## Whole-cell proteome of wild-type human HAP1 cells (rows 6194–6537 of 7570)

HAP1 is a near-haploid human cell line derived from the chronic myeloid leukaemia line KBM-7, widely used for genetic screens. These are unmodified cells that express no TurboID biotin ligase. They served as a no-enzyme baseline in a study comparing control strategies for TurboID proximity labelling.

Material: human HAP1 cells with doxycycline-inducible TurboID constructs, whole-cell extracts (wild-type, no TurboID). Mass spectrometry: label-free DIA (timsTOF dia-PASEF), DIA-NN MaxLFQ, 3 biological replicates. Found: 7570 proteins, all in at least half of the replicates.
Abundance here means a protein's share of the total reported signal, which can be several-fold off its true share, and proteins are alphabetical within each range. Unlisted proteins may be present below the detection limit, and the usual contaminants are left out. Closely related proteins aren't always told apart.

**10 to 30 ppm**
gene,name
ABHD13,Protein ABHD13
ACTBL2,Beta-actin-like protein 2
AGTPBP1,Cytosolic carboxypeptidase 1
ALAD,Delta-aminolevulinic acid dehydratase
AMMECR1L,AMMECR1-like protein
ARHGAP45,Rho GTPase-activating protein 45
CA13,Carbonic anhydrase 13
CCDC71,Coiled-coil domain-containing protein 71
CENPS,Centromere protein S
CIC,Protein capicua homolog
DGKH,Diacylglycerol kinase eta
DIP2C,Disco-interacting protein 2 homolog C
DOCK5,Dedicator of cytokinesis protein 5
DTNA,Dystrobrevin alpha
DYNC2LI1,Cytoplasmic dynein 2 light intermediate chain 1
EFNB3,Ephrin-B3
EMILIN3,EMILIN-3
F13A1,Coagulation factor XIII A chain
FBXW4,F-box/WD repeat-containing protein 4
GGA3,ADP-ribosylation factor-binding protein GGA3
GPSM1,G-protein-signaling modulator 1
IL6ST,Interleukin-6 receptor subunit beta
ITGB3BP,Centromere protein R
KBTBD11,Kelch repeat and BTB domain-containing protein 11
KLHL7,Kelch-like protein 7
LMTK2,Serine/threonine-protein kinase LMTK2
LRP4,Low-density lipoprotein receptor-related protein 4
MAP2K5,Dual specificity mitogen-activated protein kinase kinase 5
MBTD1,MBT domain-containing protein 1
METTL18,Histidine protein methyltransferase 1 homolog
MGRN1,E3 ubiquitin-protein ligase MGRN1
MKKS,Alternative protein MKKS
MMGT1,ER membrane protein complex subunit 5
MOSPD2,Motile sperm domain-containing protein 2
MPV17L2,Mpv17-like protein 2
MRPL51,Large ribosomal subunit protein mL51
MYADM,Myeloid-associated differentiation marker
MYO1D,Unconventional myosin-Id
N4BP2L2,NEDD4-binding protein 2-like 2
NEK4,Serine/threonine-protein kinase Nek4
NID1,Nidogen-1
NOL3,Nucleolar protein 3
NPTX1,Neuronal pentraxin-1
OCIAD2,OCIA domain-containing protein 2
OXSM,"3-oxoacyl-[acyl-carrier-protein] synthase, mitochondrial"
PGS1,"CDP-diacylglycerol--glycerol-3-phosphate 3-phosphatidyltransferase, mitochondrial"
PHF20,PHD finger protein 20
PHLDA3,Pleckstrin homology-like domain family A member 3
PLD2,Phospholipase D2
PPDPF,Pancreatic progenitor cell differentiation and proliferation factor
PPP1R21,Protein phosphatase 1 regulatory subunit 21
PRXL2C,Peroxiredoxin-like 2C
RC3H1,Roquin-1
RDH10,Retinol dehydrogenase 10
RPP25,Ribonuclease P protein subunit p25
RPS6KA6,Ribosomal protein S6 kinase alpha-6
RXRB,Retinoic acid receptor RXR-beta
SBF2,Myotubularin-related protein 13
SEPHS2,"Selenide, water dikinase 2"
SIGMAR1,Sigma non-opioid intracellular receptor 1
SLC30A5,Proton-coupled zinc antiporter SLC30A5
SNX15,Sorting nexin-15
STAT5B,Signal transducer and activator of transcription 5B
STON2,Stonin-2
TINF2,TERF1-interacting nuclear factor 2
TXNDC15,Thioredoxin domain-containing protein 15
TYW1,S-adenosyl-L-methionine-dependent tRNA 4-demethylwyosine synthase TYW1
UBE2J2,Ubiquitin-conjugating enzyme E2 J2
UBE2L6,Ubiquitin/ISG15-conjugating enzyme E2 L6
UBN2,Ubinuclein-2
VEZT,Vezatin
YJU2B,Probable splicing factor YJU2B
ZER1,Protein zer-1 homolog
ZNF277,Zinc finger protein 277
ZNF507,Zinc finger protein 507
ZNF644,Zinc finger protein 644
ZNF8,Zinc finger protein 8

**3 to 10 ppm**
symbol,name
ABCC5,ATP-binding cassette sub-family C member 5
ABL2,Tyrosine-protein kinase ABL2
ACD,Adrenocortical dysplasia protein homolog
ACVR1B,Activin receptor type-1B
ACYP2,Acylphosphatase-2
ADNP2,Activity-dependent neuroprotector homeobox protein 2
ALKBH8,tRNA (carboxymethyluridine(34)-5-O)-methyltransferase ALKBH8
ANKRD26,Ankyrin repeat domain-containing protein 26
ANKRD46,Ankyrin repeat domain-containing protein 46
ANKRD54,Ankyrin repeat domain-containing protein 54
AP5M1,AP-5 complex subunit mu-1
APOBEC3B,DNA dC->dU-editing enzyme APOBEC-3B
ARSA,Arylsulfatase A
ATG4C,Cysteine protease ATG4C
ATP11B,Phospholipid-transporting ATPase IF
B4GALT4,"Beta-1,4-galactosyltransferase 4"
BANP,Protein BANP
BBS7,BBSome complex member BBS7
BCAP29,B-cell receptor-associated protein 29
BLZF1,Golgin-45
BRAF,Serine/threonine-protein kinase B-raf
BTBD9,BTB/POZ domain-containing protein 9
C1GALT1C1,C1GALT1-specific chaperone 1
C5orf24,UPF0461 protein C5orf24
C9orf40,Uncharacterized protein C9orf40
CACNA2D1,Voltage-dependent calcium channel subunit alpha-2/delta-1
CAPN15,Calpain-15
CBLB,E3 ubiquitin-protein ligase CBL-B
CBX4,E3 SUMO-protein ligase CBX4
CCDC106,Coiled-coil domain-containing protein 106
CCDC77,Coiled-coil domain-containing protein 77
CCNL1,Cyclin-L1
CCNYL1,Cyclin-Y-like protein 1
CD109,CD109 antigen
CDC42EP2,Cdc42 effector protein 2
CEP170B,Centrosomal protein of 170 kDa protein B
CEP83,Centrosomal protein of 83 kDa
CERS6,Ceramide synthase 6
CHCHD4,Mitochondrial intermembrane space import and assembly protein 40
CHD9,Chromodomain-helicase-DNA-binding protein 9
CLDN12,Claudin-12
CLDND1,Claudin domain-containing protein 1
CLGN,Calmegin
CLSTN3,Calsyntenin-3
CNOT6L,CCR4-NOT transcription complex subunit 6-like
CPNE7,Copine-7
CRCP,DNA-directed RNA polymerase III subunit RPC9
CSPP1,Centrosome and spindle pole-associated protein 1
CTCF,Transcriptional repressor CTCF
CTDSP1,Carboxy-terminal domain RNA polymerase II polypeptide A small phosphatase 1
CTTNBP2,Cortactin-binding protein 2
CYB5R4,Cytochrome b5 reductase 4
DAB2,Disabled homolog 2
DGKZ,Diacylglycerol kinase zeta
DNAJC16,DnaJ homolog subfamily C member 16
DOK1,Docking protein 1
DUSP11,RNA/RNP complex-1-interacting phosphatase
DXO,Decapping and exoribonuclease protein
DYNLT3,Dynein light chain Tctex-type 3
EIF2AK1,Eukaryotic translation initiation factor 2-alpha kinase 1
ELK1,ETS domain-containing protein Elk-1
ENDOD1,Endonuclease domain-containing 1 protein
EPB41L4B,Band 4.1-like protein 4B
EPC1,Enhancer of polycomb homolog 1
ERF,ETS domain-containing transcription factor ERF
ERMP1,Endoplasmic reticulum metallopeptidase 1
ERO1B,ERO1-like protein beta
EURL,Protein EURL homolog
FAM234B,Protein FAM234B
FAM98C,Protein FAM98C
FBRSL1,Fibrosin-1-like protein
FBXL6,F-box/LRR-repeat protein 6
FBXO5,F-box only protein 5
FBXO6,F-box only protein 6
FCSK,L-fucose kinase
FGD4,"FYVE, RhoGEF and PH domain-containing protein 4"
FHIP1B,FHF complex subunit HOOK-interacting protein 1B
FHIP2B,FHF complex subunit HOOK-interacting protein 2B
FKBP1B,Peptidyl-prolyl cis-trans isomerase FKBP1B
FOXJ3,Forkhead box protein J3
FOXO3,Forkhead box protein O3
FOXO3B,Forkhead box protein O3B
FUOM,Fucose mutarotase
GALT,Galactose-1-phosphate uridylyltransferase
GDPD1,Lysophospholipase D GDPD1
GID4,Glucose-induced degradation protein 4 homolog
GIGYF1,GRB10-interacting GYF protein 1
GLIPR2,Golgi-associated plant pathogenesis-related protein 1
GLRX,Glutaredoxin-1
GNPTAB,N-acetylglucosamine-1-phosphotransferase subunits alpha/beta
GPATCH2,G patch domain-containing protein 2
GPRC5B,G-protein coupled receptor family C group 5 member B
GTPBP8,GTP-binding protein 8
HAAO,"3-hydroxyanthranilate 3,4-dioxygenase"
HACD2,Very-long-chain (3R)-3-hydroxyacyl-CoA dehydratase 2
HCFC2,Host cell factor 2
HIGD2A,"HIG1 domain family member 2A, mitochondrial"
HMGCR,3-hydroxy-3-methylglutaryl-coenzyme A reductase
HMGN4,High mobility group nucleosome-binding domain-containing protein 4
HPGD,15-hydroxyprostaglandin dehydrogenase [NAD(+)]
ID3,DNA-binding protein inhibitor ID-3
IGF1R,Insulin-like growth factor 1 receptor
ING4,Inhibitor of growth protein 4
INPP5A,Inositol polyphosphate-5-phosphatase A
IP6K1,Inositol hexakisphosphate kinase 1
IQCB1,IQ calmodulin-binding motif-containing protein 1
ITFG2,KICSTOR complex protein ITFG2
JADE3,Protein Jade-3
JPH1,Junctophilin-1
KAT5,Histone acetyltransferase KAT5
KATNAL1,Katanin p60 ATPase-containing subunit A-like 1
KCTD10,BTB/POZ domain-containing adapter for CUL3-mediated RhoA degradation protein 3
KCTD20,BTB/POZ domain-containing protein KCTD20
KDM4B,Lysine-specific demethylase 4B
KIF7,Kinesin-like protein KIF7
KLHDC3,Kelch domain-containing protein 3
KLHL18,Kelch-like protein 18
LCOR,Ligand-dependent corepressor
LIMK2,LIM domain kinase 2
LPIN2,Phosphatidate phosphatase LPIN2
LRIG1,Leucine-rich repeats and immunoglobulin-like domains protein 1
MADD,MAP kinase-activating death domain protein
MAN1B1,"Endoplasmic reticulum mannosyl-oligosaccharide 1,2-alpha-mannosidase"
MAP9,Microtubule-associated protein 9
MARK1,Serine/threonine-protein kinase MARK1
MED13L,Mediator of RNA polymerase II transcription subunit 13-like
MFSD10,Major facilitator superfamily domain-containing protein 10
MNT,Max-binding protein MNT
MON1A,Vacuolar fusion protein MON1 homolog A
MPP7,MAGUK p55 subfamily member 7
MRPL30,Large ribosomal subunit protein uL30m
MSANTD2,Myb/SANT-like DNA-binding domain-containing protein 2
MTCL1,Microtubule cross-linking factor 1
MTHFSD,Methenyltetrahydrofolate synthase domain-containing protein
MTNAP1,Mitochondrial nucleoid-associated protein 1
MTUS1,Microtubule-associated tumor suppressor 1
MYBL2,Myb-related protein B
NCEH1,Neutral cholesterol ester hydrolase 1
NDEL1,Nuclear distribution protein nudE-like 1
NDUFAF1,"Complex I intermediate-associated protein 30, mitochondrial"
NEK1,Serine/threonine-protein kinase Nek1
NET1,Neuroepithelial cell-transforming gene 1 protein
NFATC3,"Nuclear factor of activated T-cells, cytoplasmic 3"
NFE2L1,Endoplasmic reticulum membrane sensor NFE2L1
NFKBIE,NF-kappa-B inhibitor epsilon
NHSL3,NHS-like protein 3
NOVA2,RNA-binding protein Nova-2
NTAN1,Protein N-terminal asparagine amidohydrolase
OGFOD2,2-oxoglutarate and iron-dependent oxygenase domain-containing protein 2
OSBPL10,Oxysterol-binding protein-related protein 10
PAIP2,Polyadenylate-binding protein-interacting protein 2
PANK3,Pantothenate kinase 3
PANX1,Pannexin-1
PARP16,Protein mono-ADP-ribosyltransferase PARP16
PASK,PAS domain-containing serine/threonine-protein kinase
PATJ,InaD-like protein
PDSS1,All trans-polyprenyl-diphosphate synthase PDSS1
PIK3AP1,Phosphoinositide 3-kinase adapter protein 1
PIK3R1,Phosphatidylinositol 3-kinase regulatory subunit alpha
PKMYT1,Membrane-associated tyrosine- and threonine-specific cdc2-inhibitory kinase
PKNOX1,Homeobox protein PKNOX1
PLEKHF2,Pleckstrin homology domain-containing family F member 2
PLSCR1,Phospholipid scramblase 1
PNPLA8,Calcium-independent phospholipase A2-gamma
POGK,Pogo transposable element with KRAB domain
POP5,Ribonuclease P/MRP protein subunit POP5
PPFIA3,Liprin-alpha-3
PRELID1,"PRELI domain-containing protein 1, mitochondrial"
PRKAB2,5'-AMP-activated protein kinase subunit beta-2
PRKD3,Serine/threonine-protein kinase D3
PROCR,Endothelial protein C receptor
PSMB8,Proteasome subunit beta type-8
PTPN18,Tyrosine-protein phosphatase non-receptor type 18
PTPRA,Receptor-type tyrosine-protein phosphatase alpha
PTPRG,Receptor-type tyrosine-protein phosphatase gamma
RAB22A,Ras-related protein Rab-22A
RALBP1,RalA-binding protein 1
RAPGEF1,Rap guanine nucleotide exchange factor 1
RAPGEF2,Rap guanine nucleotide exchange factor 2
RASA3,Ras GTPase-activating protein 3
RASSF7,Ras association domain-containing protein 7
REEP2,Receptor expression-enhancing protein 2
RIC8B,Chaperone Ric-8B
RIMKLB,Beta-citrylglutamate synthase B
RNF10,E3 ubiquitin-protein ligase RNF10
RNF123,E3 ubiquitin-protein ligase RNF123
RNF187,E3 ubiquitin-protein ligase RNF187
RNF216,E3 ubiquitin-protein ligase RNF216
ROGDI,Protein rogdi homolog
RPS6KA4,Ribosomal protein S6 kinase alpha-4
RPUSD4,"Pseudouridylate synthase RPUSD4, mitochondrial"
RUSC1,AP-4 complex accessory subunit RUSC1
SECISBP2,Selenocysteine insertion sequence-binding protein 2
SENP2,Sentrin-specific protease 2
SGMS1,Phosphatidylcholine:ceramide cholinephosphotransferase 1
SGSM3,Small G protein signaling modulator 3
SHARPIN,Sharpin
SIMC1,SUMO-interacting motif-containing protein 1
SIPA1L1,Signal-induced proliferation-associated 1-like protein 1
SLC12A4,Solute carrier family 12 member 4
SLC16A9,Monocarboxylate transporter 9
SLC25A19,Mitochondrial thiamine pyrophosphate carrier
SLC25A33,Solute carrier family 25 member 33
SLC26A11,Sodium-independent sulfate anion transporter
SLC29A1,Equilibrative nucleoside transporter 1
SLC6A8,Sodium- and chloride-dependent creatine transporter 1
SLC9A6,Sodium/hydrogen exchanger 6
SMAD1,Mothers against decapentaplegic homolog 1
SNAPC4,snRNA-activating protein complex subunit 4
SPA17,Sperm surface protein Sp17
SPARC,SPARC
SRGAP1,SLIT-ROBO Rho GTPase-activating protein 1
STARD10,START domain-containing protein 10
SUN2,SUN domain-containing protein 2
SZT2,KICSTOR complex protein SZT2
TADA2A,Transcriptional adapter 2-alpha
TAF9,Transcription initiation factor TFIID subunit 9
TANK,TRAF family member-associated NF-kappa-B activator
TBC1D10A,TBC1 domain family member 10A
TENT2,Poly(A) RNA polymerase GLD2
TERF1,Telomeric repeat-binding factor 1
TEX2,Testis-expressed protein 2
TMEM126B,"Complex I assembly factor TMEM126B, mitochondrial"
TMEM131,Transmembrane protein 131
TMEM132A,Transmembrane protein 132A
TMEM168,Transmembrane protein 168
TMEM177,Transmembrane protein 177
TMEM63B,Mechanosensitive cation channel TMEM63B
TMEM68,DGAT1/2-independent enzyme synthesizing storage lipids
TMUB1,Transmembrane and ubiquitin-like domain-containing protein 1
TNFRSF10D,Tumor necrosis factor receptor superfamily member 10D
TNIK,TRAF2 and NCK-interacting protein kinase
TRAF6,TNF receptor-associated factor 6
TRIM41,E3 ubiquitin-protein ligase TRIM41
TROAP,Tastin
TRPC4AP,Short transient receptor potential channel 4-associated protein
TSPO,Translocator protein
TSPYL2,Testis-specific Y-encoded-like protein 2
TTC32,Tetratricopeptide repeat protein 32
TUBGCP6,Gamma-tubulin complex component 6
UBE2Q2,Ubiquitin-conjugating enzyme E2 Q2
UGCG,Ceramide glucosyltransferase
UNC93B1,Protein unc-93 homolog B1
UPF3A,Regulator of nonsense transcripts 3A
UQCRQ,Cytochrome b-c1 complex subunit 8
VANGL1,Vang-like protein 1
VPS13B,Intermembrane lipid transfer protein VPS13B
VWA1,von Willebrand factor A domain-containing protein 1
WDR37,WD repeat-containing protein 37
WDR83OS,PAT complex subunit Asterix
XPC,DNA repair protein complementing XP-C cells
YAE1,Protein YAE1 homolog
YIF1A,Protein YIF1A
YPEL5,Protein yippee-like 5
ZC2HC1A,Zinc finger C2HC domain-containing protein 1A
ZCCHC17,Zinc finger CCHC domain-containing protein 17
ZEB2,Zinc finger E-box-binding homeobox 2
ZFAND3,AN1-type zinc finger protein 3
ZHX1,Zinc fingers and homeoboxes protein 1
ZNF219,Zinc finger protein 219
ZNF385B,Zinc finger protein 385B
ZNF579,Zinc finger protein 579
ZNF597,Zinc finger protein 597
ZNF740,Zinc finger protein 740
ZNF787,Zinc finger protein 787
ZNF800,Zinc finger protein 800
ZSWIM8,Zinc finger SWIM domain-containing protein 8